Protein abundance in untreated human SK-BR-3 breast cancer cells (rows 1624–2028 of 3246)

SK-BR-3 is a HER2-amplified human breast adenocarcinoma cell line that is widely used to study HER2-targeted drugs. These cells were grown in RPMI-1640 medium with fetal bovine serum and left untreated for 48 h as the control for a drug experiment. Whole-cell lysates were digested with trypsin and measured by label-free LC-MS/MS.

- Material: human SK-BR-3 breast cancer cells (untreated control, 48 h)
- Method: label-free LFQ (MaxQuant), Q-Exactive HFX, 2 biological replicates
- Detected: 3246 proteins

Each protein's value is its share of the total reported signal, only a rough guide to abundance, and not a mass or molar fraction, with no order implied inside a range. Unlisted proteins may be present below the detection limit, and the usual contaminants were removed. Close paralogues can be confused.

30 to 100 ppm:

| gene name | description |
| --- | --- |
| AAR2 | Protein AAR2 homolog |
| ABCB7 | Iron-sulfur clusters transporter ABCB7, mitochondrial |
| ABCD3 | ATP-binding cassette sub-family D member 3 |
| ABCF3 | ATP-binding cassette sub-family F member 3 |
| ABI1 | Abl interactor 1 |
| ACBD3 | Golgi resident protein GCP60 |
| ACOT1/ACOT2 | Acyl-coenzyme A thioesterase 1 |
| ADI1 | Acireductone dioxygenase |
| ADRM1 | Proteasomal ubiquitin receptor ADRM1 |
| AGFG1 | Arf-GAP domain and FG repeat-containing protein 1 |
| AKAP8 | A-kinase anchor protein 8 |
| ALDH1A3 | Retinaldehyde dehydrogenase 3 |
| ALDH3A2 | Aldehyde dehydrogenase family 3 member A2 |
| ALDH6A1 | Methylmalonate-semialdehyde/malonate-semialdehyde dehydrogenase [acylating], mitochondrial |
| AP1G2 | AP-1 complex subunit gamma-like 2 |
| AP3B1 | AP-3 complex subunit beta-1 |
| AP3D1 | AP-3 complex subunit delta-1 |
| AP3M1 | AP-3 complex subunit mu-1 |
| ARFGAP2 | ADP-ribosylation factor GTPase-activating protein 2 |
| ARMC1 | Armadillo repeat-containing protein 1 |
| ARPC5L | Actin-related protein 2/3 complex subunit 5-like protein |
| ASCC3 | Activating signal cointegrator 1 complex subunit 3 |
| ASPH | Aspartyl/asparaginyl beta-hydroxylase |
| ATAD3B | ATPase family AAA domain-containing protein 3B |
| ATG3 | Ubiquitin-like-conjugating enzyme ATG3 |
| ATL3 | Atlastin-3 |
| ATP6V1D | V-type proton ATPase subunit D |
| ATP6V1E1 | V-type proton ATPase subunit E 1 |
| ATP6V1F | V-type proton ATPase subunit F |
| ATPAF1 | ATP synthase mitochondrial F1 complex assembly factor 1 |
| AUH | Methylglutaconyl-CoA hydratase, mitochondrial |
| BAZ1B | Tyrosine-protein kinase BAZ1B |
| BLMH | Bleomycin hydrolase |
| BLTP2 | Bridge-like lipid transfer protein family member 2 |
| BROX | BRO1 domain-containing protein BROX |
| BYSL | Bystin |
| C8orf82 | UPF0598 protein C8orf82 |
| CA12 | Carbonic anhydrase 12 |
| CAP2 | Adenylyl cyclase-associated protein 2 |
| CCAR1 | Cell division cycle and apoptosis regulator protein 1 |
| CCDC124 | Coiled-coil domain-containing protein 124 |
| CCDC6 | Coiled-coil domain-containing protein 6 |
| CCDC86 | Coiled-coil domain-containing protein 86 |
| CD59 | CD59 glycoprotein |
| CDC5L | Cell division cycle 5-like protein |
| CDC73 | Parafibromin |
| CDK11A/CDK11B | Cyclin-dependent kinase 11A |
| CDK7 | Cyclin-dependent kinase 7 |
| CEBPB | CCAAT/enhancer-binding protein beta |
| CEBPZ | CCAAT/enhancer-binding protein zeta |
| CEP164 | Centrosomal protein of 164 kDa |
| CEP97 | Centrosomal protein of 97 kDa |
| CHCHD2/CHCHD2P9 | Coiled-coil-helix-coiled-coil-helix domain-containing protein 2 |
| CHCHD3 | MICOS complex subunit MIC19 |
| CHID1 | Chitinase domain-containing protein 1 |
| CHMP4A | Charged multivesicular body protein 4a |
| CHTOP | Chromatin target of PRMT1 protein |
| CIAO1 | Probable cytosolic iron-sulfur protein assembly protein CIAO1 |
| CKAP5 | Cytoskeleton-associated protein 5 |
| CLIC4 | Chloride intracellular channel protein 4 |
| CLINT1 | Clathrin interactor 1 |
| CLPB | Mitochondrial disaggregase |
| CLPTM1L | Lipid scramblase CLPTM1L |
| CLPX | ATP-dependent clpX-like chaperone, mitochondrial |
| COA7 | Cytochrome c oxidase assembly factor 7 |
| COLGALT1 | Procollagen galactosyltransferase 1 |
| COQ8A | Atypical kinase COQ8A, mitochondrial |
| COTL1 | Coactosin-like protein |
| COX17 | Cytochrome c oxidase copper chaperone |
| COX20 | Cytochrome c oxidase assembly protein COX20, mitochondrial |
| CPD | Carboxypeptidase D |
| CPVL | Probable serine carboxypeptidase CPVL |
| CRLF3 | Cytokine receptor-like factor 3 |
| CRNKL1 | Crooked neck-like protein 1 |
| CRYBG1 | Beta/gamma crystallin domain-containing protein 1 |
| CSTF2 | Cleavage stimulation factor subunit 2 |
| CTNNBL1 | Beta-catenin-like protein 1 |
| CUL2 | Cullin-2 |
| CYP51A1 | Lanosterol 14-alpha demethylase |
| CZIB | CXXC motif containing zinc binding protein |
| DBN1 | Drebrin |
| DBT | Lipoamide acyltransferase component of branched-chain alpha-keto acid dehydrogenase complex, mitochondrial |
| DCTN1 | Dynactin subunit 1 |
| DDRGK1 | DDRGK domain-containing protein 1 |
| DDX24 | ATP-dependent RNA helicase DDX24 |
| DDX56 | Probable ATP-dependent RNA helicase DDX56 |
| DENR | Density-regulated protein |
| DHFR | Dihydrofolate reductase |
| DHODH | Dihydroorotate dehydrogenase (quinone), mitochondrial |
| DHX30 | ATP-dependent RNA helicase DHX30 |
| DIS3 | Exosome complex exonuclease RRP44 |
| DNAJC11 | DnaJ homolog subfamily C member 11 |
| DNAJC13 | DnaJ homolog subfamily C member 13 |
| DNAJC8 | DnaJ homolog subfamily C member 8 |
| DNM2 | Dynamin-2 |
| DR1 | Protein Dr1 |
| DRG1 | Developmentally-regulated GTP-binding protein 1 |
| DTYMK | Thymidylate kinase |
| DUSP23 | Dual specificity protein phosphatase 23 |
| DYNLT1 | Dynein light chain Tctex-type 1 |
| E9PSI1 | Transmembrane 9 superfamily member |
| EDC4 | Enhancer of mRNA-decapping protein 4 |
| EEA1 | Early endosome antigen 1 |
| EFHD1 | EF-hand domain-containing protein D1 |
| EFL1 | Elongation factor-like GTPase 1 |
| EIF2A | Eukaryotic translation initiation factor 2A |
| ELAC2 | Zinc phosphodiesterase ELAC protein 2 |
| ERAL1 | GTPase Era, mitochondrial |
| ERMP1 | Endoplasmic reticulum metallopeptidase 1 |
| ESRP2 | Epithelial splicing regulatory protein 2 |
| ESYT2 | Extended synaptotagmin-2 |
| FAF1 | FAS-associated factor 1 |
| FAM120A | Constitutive coactivator of PPAR-gamma-like protein 1 |
| FAM213B | Prostamide/prostaglandin F synthase |
| FAM50A | Protein FAM50A |
| FAM98A | Protein FAM98A |
| FDXR | NADPH:adrenodoxin oxidoreductase, mitochondrial |
| FKBP12-Exip2 | Peptidyl-prolyl cis-trans isomerase |
| FLAD1 | FAD synthase |
| GADD45GIP1 | Large ribosomal subunit protein mL64 |
| GALE | UDP-glucose 4-epimerase |
| GALK2 | N-acetylgalactosamine kinase |
| GBE1 | 1,4-alpha-glucan-branching enzyme |
| GET3 | ATPase GET3 |
| GGA1 | ADP-ribosylation factor-binding protein GGA1 |
| GGH | Gamma-glutamyl hydrolase |
| GLRX5 | Glutaredoxin-related protein 5, mitochondrial |
| GMPPB | Mannose-1-phosphate guanylyltransferase catalytic subunit beta |
| GPHN | Gephyrin |
| GPS1 | COP9 signalosome complex subunit 1 |
| GRB2 | Growth factor receptor-bound protein 2 |
| GRHL1 | Grainyhead-like protein 1 homolog |
| GSK3B | Glycogen synthase kinase-3 beta |
| GTF2A1 | Transcription initiation factor IIA subunit 1 |
| GTF2F1 | General transcription factor IIF subunit 1 |
| HDHD3 | Haloacid dehalogenase-like hydrolase domain-containing protein 3 |
| HEATR1 | HEAT repeat-containing protein 1 |
| HECTD4 | Probable E3 ubiquitin-protein ligase HECTD4 |
| HEXIM1 | Protein HEXIM1 |
| HINT2 | Adenosine 5'-monophosphoramidase HINT2 |
| HMGCS1 | Hydroxymethylglutaryl-CoA synthase, cytoplasmic |
| HRAS/NRAS | GTPase HRas |
| HSBP1 | Heat shock factor-binding protein 1 |
| HSD17B2 | 17-beta-hydroxysteroid dehydrogenase type 2 |
| HSPA14 | Heat shock 70 kDa protein 14 |
| HSPA4L | Heat shock 70 kDa protein 4L |
| HSPBP1 | Hsp70-binding protein 1 |
| HTATSF1 | 17S U2 SnRNP complex component HTATSF1 |
| IAH1 | Isoamyl acetate-hydrolyzing esterase 1 homolog |
| IBA57 | Iron-sulfur cluster assembly factor IBA57, mitochondrial |
| IDE | Insulin-degrading enzyme |
| IL18 | Interleukin-18 |
| ILK | Scaffold protein ILK |
| INTS3 | Integrator complex subunit 3 |
| IVL | Involucrin |
| KIF5B | Kinesin-1 heavy chain |
| LARP4B | La-related protein 4B |
| LIN7C | Protein lin-7 homolog C |
| LMCD1 | LIM and cysteine-rich domains protein 1 |
| LPP | Lipoma-preferred partner |
| LRBA | Lipopolysaccharide-responsive and beige-like anchor protein |
| LTV1 | Protein LTV1 homolog |
| MAP2K2 | Dual specificity mitogen-activated protein kinase kinase 2 |
| MBD3 | Methyl-CpG-binding domain protein 3 |
| MBNL2 | Muscleblind-like protein 2 |
| MCCC1 | Methylcrotonoyl-CoA carboxylase subunit alpha, mitochondrial |
| MDC1 | Mediator of DNA damage checkpoint protein 1 |
| MED1 | Mediator of RNA polymerase II transcription subunit 1 |
| MFF | Mitochondrial fission factor |
| MGLL | Monoglyceride lipase |
| MICOS13 | MICOS complex subunit MIC13 |
| MISP | Mitotic interactor and substrate of PLK1 |
| MIX23 | Protein MIX23 |
| MPDU1 | Mannose-P-dolichol utilization defect 1 protein |
| MPHOSPH10 | U3 small nucleolar ribonucleoprotein protein MPP10 |
| MRPL10 | Large ribosomal subunit protein uL10m |
| MRPL11 | Large ribosomal subunit protein uL11m |
| MRPL15 | Large ribosomal subunit protein uL15m |
| MRPL18 | Large ribosomal subunit protein uL18m |
| MRPL21 | Large ribosomal subunit protein bL21m |
| MRPL24 | Large ribosomal subunit protein uL24m |
| MRPL38 | Large ribosomal subunit protein mL38 |
| MRPL4 | Large ribosomal subunit protein uL4m |
| MRPL43 | Large ribosomal subunit protein mL43 |
| MRPL44 | Large ribosomal subunit protein mL44 |
| MRPL46 | Large ribosomal subunit protein mL46 |
| MRPL47 | Large ribosomal subunit protein uL29m |
| MRPL50 | Large ribosomal subunit protein mL50 |
| MRPL55 | Large ribosomal subunit protein mL55 |
| MRPL9 | Large ribosomal subunit protein bL9m |
| MRPS11 | Small ribosomal subunit protein uS11m |
| MRPS2 | Small ribosomal subunit protein uS2m |
| MRPS24 | Small ribosomal subunit protein uS3m |
| MRPS31 | Small ribosomal subunit protein mS31 |
| MRPS6 | Small ribosomal subunit protein bS6m |
| MRRF | Ribosome-recycling factor, mitochondrial |
| MT-CO1 | Cytochrome c oxidase subunit 1 |
| MT-ND5 | NADH-ubiquinone oxidoreductase chain 5 |
| MTCH1 | Mitochondrial carrier homolog 1 |
| MTX2 | Metaxin-2 |
| MVK | Mevalonate kinase |
| MYO6 | Unconventional myosin-VI |
| NAE1 | NEDD8-activating enzyme E1 regulatory subunit |
| NCAPG | Condensin complex subunit 3 |
| NCAPH | Condensin complex subunit 2 |
| NCKAP1 | Nck-associated protein 1 |
| NDUFA12 | NADH dehydrogenase [ubiquinone] 1 alpha subcomplex subunit 12 |
| NDUFA2 | NADH dehydrogenase [ubiquinone] 1 alpha subcomplex subunit 2 |
| NDUFA6 | NADH dehydrogenase [ubiquinone] 1 alpha subcomplex subunit 6 |
| NDUFAF4 | NADH dehydrogenase [ubiquinone] 1 alpha subcomplex assembly factor 4 |
| NDUFB7 | NADH dehydrogenase [ubiquinone] 1 beta subcomplex subunit 7 |
| NDUFB8 | NADH dehydrogenase [ubiquinone] 1 beta subcomplex subunit 8, mitochondrial |
| NDUFC2/NDUFC2-KCTD14 | NADH dehydrogenase [ubiquinone] 1 subunit C2 |
| NDUFS7 | NADH dehydrogenase [ubiquinone] iron-sulfur protein 7, mitochondrial |
| NHLRC2 | NHL repeat-containing protein 2 |
| NIP7 | 60S ribosome subunit biogenesis protein NIP7 homolog |
| NIT1 | Deaminated glutathione amidase |
| NMD3 | 60S ribosomal export protein NMD3 |
| NOC2L | Nucleolar complex protein 2 homolog |
| NOL6 | Nucleolar protein 6 |
| NOMO2/NOMO3/NOMO1 | BOS complex subunit NOMO2 |
| NOSIP | Nitric oxide synthase-interacting protein |
| NRDC | Nardilysin |
| NUCB2 | Nucleobindin-2 |
| NUDT1 | Oxidized purine nucleoside triphosphate hydrolase |
| NUDT5 | ADP-sugar pyrophosphatase |
| NUP153 | Nuclear pore complex protein Nup153 |
| NUP58 | Nucleoporin p58/p45 |
| OCIAD1 | OCIA domain-containing protein 1 |
| OGT | UDP-N-acetylglucosamine--peptide N-acetylglucosaminyltransferase 110 kDa subunit |
| OPA1 | Dynamin-like GTPase OPA1, mitochondrial |
| OSGEP | tRNA N6-adenosine threonylcarbamoyltransferase |
| OSTF1 | Osteoclast-stimulating factor 1 |
| OXA1L | Mitochondrial inner membrane protein OXA1L |
| PABPC4 | Polyadenylate-binding protein 4 |
| PACSIN2 | Protein kinase C and casein kinase substrate in neurons protein 2 |
| PAFAH1B1 | Platelet-activating factor acetylhydrolase IB subunit beta |
| PAK2 | Serine/threonine-protein kinase PAK 2 |
| PAK4 | Serine/threonine-protein kinase PAK 4 |
| PAM16 | Mitochondrial import inner membrane translocase subunit TIM16 |
| PCK2 | Phosphoenolpyruvate carboxykinase [GTP], mitochondrial |
| PCNP | PEST proteolytic signal-containing nuclear protein |
| PDCD2L | Programmed cell death protein 2-like |
| PDCL3 | Phosducin-like protein 3 |
| PDE12 | 2',5'-phosphodiesterase 12 |
| PDHX | Pyruvate dehydrogenase protein X component, mitochondrial |
| PDS5A | Sister chromatid cohesion protein PDS5 homolog A |
| PDS5B | Sister chromatid cohesion protein PDS5 homolog B |
| PELP1 | Proline-, glutamic acid- and leucine-rich protein 1 |
| PFAS | Phosphoribosylformylglycinamidine synthase |
| PFKP | ATP-dependent 6-phosphofructokinase, platelet type |
| PGM2 | Phosphopentomutase |
| PHGDH | D-3-phosphoglycerate dehydrogenase |
| PIGS | GPI-anchor transamidase component PIGS |
| PIGT | GPI-anchor transamidase component PIGT |
| PITPNA | Phosphatidylinositol transfer protein alpha isoform |
| POLD1 | DNA polymerase delta catalytic subunit |
| POLR1G | DNA-directed RNA polymerase I subunit RPA34 |
| PPAN | Suppressor of SWI4 1 homolog |
| PPCS | Phosphopantothenate--cysteine ligase |
| PPID | Peptidyl-prolyl cis-trans isomerase D |
| PPIE | Peptidyl-prolyl cis-trans isomerase E |
| PPIH | Peptidyl-prolyl cis-trans isomerase H |
| PPME1 | Protein phosphatase methylesterase 1 |
| PPP1R13L | RelA-associated inhibitor |
| PPP1R7 | Protein phosphatase 1 regulatory subunit 7 |
| PPP2R5E | Serine/threonine-protein phosphatase 2A 56 kDa regulatory subunit epsilon isoform |
| PPP3R1 | Calcineurin subunit B type 1 |
| PPP4R2 | Serine/threonine-protein phosphatase 4 regulatory subunit 2 |
| PPP4R3A | Serine/threonine-protein phosphatase 4 regulatory subunit 3A |
| PREB | Guanine nucleotide-exchange factor SEC12 |
| PRIM1 | DNA primase small subunit |
| PRKAR1A | cAMP-dependent protein kinase type I-alpha regulatory subunit |
| PRPF31 | U4/U6 small nuclear ribonucleoprotein Prp31 |
| PRPF4 | U4/U6 small nuclear ribonucleoprotein Prp4 |
| PRPF6 | Pre-mRNA-processing factor 6 |
| PRRC2C | Protein PRRC2C |
| PTBP3 | Polypyrimidine tract-binding protein 3 |
| PTCD3 | Small ribosomal subunit protein mS39 |
| PTPN11 | Tyrosine-protein phosphatase non-receptor type 11 |
| PUM3 | Pumilio homolog 3 |
| PURB | Transcriptional regulator protein Pur-beta |
| PVR | Poliovirus receptor |
| PWP2 | Periodic tryptophan protein 2 homolog |
| PYGL | Glycogen phosphorylase, liver form |
| RAB18 | Ras-related protein Rab-18 |
| RABGGTA | Geranylgeranyl transferase type-2 subunit alpha |
| RABGGTB | Geranylgeranyl transferase type-2 subunit beta |
| RABIF | Guanine nucleotide exchange factor MSS4 |
| RAP1B/RAP1BL | Ras-related protein Rap-1b |
| RB1 | Retinoblastoma-associated protein |
| RDH12 | Retinol dehydrogenase 12 |
| RER1 | Protein RER1 |
| RHEB | GTP-binding protein Rheb |
| RHOG | Rho-related GTP-binding protein RhoG |
| RHOT2 | Mitochondrial Rho GTPase 2 |
| RMDN1 | Regulator of microtubule dynamics protein 1 |
| ROCK2 | Rho-associated protein kinase 2 |
| RPF2 | Ribosome production factor 2 homolog |
| RRP12 | RRP12-like protein |
| RRP9 | U3 small nucleolar RNA-interacting protein 2 |
| RRS1 | Ribosome biogenesis regulatory protein homolog |
| S100A10 | Protein S100-A10 |
| SAMM50 | Sorting and assembly machinery component 50 homolog |
| SAR1B | Small COPII coat GTPase SAR1B |
| SARNP | SAP domain-containing ribonucleoprotein |
| SCAMP1 | Secretory carrier-associated membrane protein 1 |
| SCO2 | Protein SCO2 homolog, mitochondrial |
| SCYL1 | N-terminal kinase-like protein |
| SDAD1 | Protein SDA1 homolog |
| SEC24B | Protein transport protein Sec24B |
| SEC63 | Translocation protein SEC63 homolog |
| SEL1L | Protein sel-1 homolog 1 |
| SETD7 | Histone-lysine N-methyltransferase SETD7 |
| SF3A2 | Splicing factor 3A subunit 2 |
| SF3B4 | Splicing factor 3B subunit 4 |
| SH3GLB1 | Endophilin-B1 |
| SHTN1 | Shootin-1 |
| SKIC3 | Superkiller complex protein 3 |
| SLC16A3 | Monocarboxylate transporter 4 |
| SLC1A3 | Excitatory amino acid transporter 1 |
| SLC25A12 | Electrogenic aspartate/glutamate antiporter SLC25A12, mitochondrial |
| SLC31A1 | High affinity copper uptake protein 1 |
| SLC35A4 | SLC35A4 upstream open reading frame protein |
| SMARCA4 | SWI/SNF-related matrix-associated actin-dependent regulator of chromatin subfamily A member 4 |
| SMARCC1 | SWI/SNF complex subunit SMARCC1 |
| SMC1A | Structural maintenance of chromosomes protein 1A |
| SMC3 | Structural maintenance of chromosomes protein 3 |
| SMG1 | Serine/threonine-protein kinase SMG1 |
| SMG6 | Telomerase-binding protein EST1A |
| SMU1 | WD40 repeat-containing protein SMU1 |
| SNX1 | Sorting nexin-1 |
| SNX2 | Sorting nexin-2 |
| SPCS3 | Signal peptidase complex subunit 3 |
| SQOR | Sulfide:quinone oxidoreductase, mitochondrial |
| SQSTM1 | Sequestosome-1 |
| SRI | Sorcin |
| SRPRA | Signal recognition particle receptor subunit alpha |
| SRRM1 | Serine/arginine repetitive matrix protein 1 |
| SRSF11 | Serine/arginine-rich splicing factor 11 |
| STT3B | Dolichyl-diphosphooligosaccharide--protein glycosyltransferase subunit STT3B |
| STX6 | Syntaxin-6 |
| SULT1A4/SULT1A3 | Sulfotransferase 1A4 |
| SUMO1P1/SUMO1 | Small ubiquitin-related modifier 5 |
| SUPT5H | Transcription elongation factor SPT5 |
| SYAP1 | Synapse-associated protein 1 |
| SYMPK | Symplekin |
| SYNE2 | Nesprin-2 |
| TAF15 | TATA-binding protein-associated factor 2N |
| TBCE | Tubulin-specific chaperone E |
| TCERG1 | Transcription elongation regulator 1 |
| TELO2 | Telomere length regulation protein TEL2 homolog |
| TFAM | Transcription factor A, mitochondrial |
| TFB2M | Dimethyladenosine transferase 2, mitochondrial |
| TFG | Protein TFG |
| THUMPD1 | THUMP domain-containing protein 1 |
| TIMM17A | Mitochondrial import inner membrane translocase subunit Tim17-A |
| TM9SF3 | Transmembrane 9 superfamily member 3 |
| TMA16 | Translation machinery-associated protein 16 |
| TMED5 | Transmembrane emp24 domain-containing protein 5 |
| TMEM205 | Transmembrane protein 205 |
| TMEM214 | Transmembrane protein 214 |
| TMEM87A | Transmembrane protein 87A |
| TMX1 | Thioredoxin-related transmembrane protein 1 |
| TNPO2 | Transportin-2 |
| TOLLIP | Toll-interacting protein |
| TOR1AIP1 | Torsin-1A-interacting protein 1 |
| TP53RK | EKC/KEOPS complex subunit TP53RK |
| TPP2 | Tripeptidyl-peptidase 2 |
| TRAPPC3 | Trafficking protein particle complex subunit 3 |
| TRIP6 | Thyroid receptor-interacting protein 6 |
| TRMT6 | tRNA (adenine(58)-N(1))-methyltransferase non-catalytic subunit TRM6 |
| TSNAX | Translin-associated protein X |
| TTI1 | TELO2-interacting protein 1 homolog |
| TUBA4A | Tubulin alpha-4A chain |
| TWF1 | Twinfilin-1 |
| TXNDC12 | Thioredoxin domain-containing protein 12 |
| TXNRD2 | Thioredoxin reductase 2, mitochondrial |
| UAP1 | UDP-N-acetylhexosamine pyrophosphorylase |
| UBA3 | NEDD8-activating enzyme E1 catalytic subunit |
| UBA6 | Ubiquitin-like modifier-activating enzyme 6 |
| UBE2A/UBE2B | Ubiquitin-conjugating enzyme E2 A |
| UBE2C | Ubiquitin-conjugating enzyme E2 C |
| UBE2O | (E3-independent) E2 ubiquitin-conjugating enzyme |
| UBE2T | Ubiquitin-conjugating enzyme E2 T |
| UBE2V2 | Ubiquitin-conjugating enzyme E2 variant 2 |
| UBXN7 | UBX domain-containing protein 7 |
| UFD1 | Ubiquitin recognition factor in ER-associated degradation protein 1 |
| UFSP2 | Ufm1-specific protease 2 |
| UQCC1 | Ubiquinol-cytochrome c reductase complex assembly factor 1 |
| USP39 | Ubiquitin carboxyl-terminal hydrolase 39 |
| UTP18 | U3 small nucleolar RNA-associated protein 18 homolog |
| UTP4 | U3 small nucleolar RNA-associated protein 4 homolog |
| VAMP8 | Vesicle-associated membrane protein 8 |
| VPS4A | Vacuolar protein sorting-associated protein 4A |
| VRK1 | Serine/threonine-protein kinase VRK1 |
| VWA8 | von Willebrand factor A domain-containing protein 8 |
| WDR55 | WD repeat-containing protein 55 |
| YKT6 | Synaptobrevin homolog YKT6 |
| ZC3H14 | Zinc finger CCCH domain-containing protein 14 |
| ZC3H15 | Zinc finger CCCH domain-containing protein 15 |
| ZFR | Zinc finger RNA-binding protein |
| ZNF593 | Zinc finger protein 593 |
| ZNF598 | E3 ubiquitin-protein ligase ZNF598 |
| ZW10 | Centromere/kinetochore protein zw10 homolog |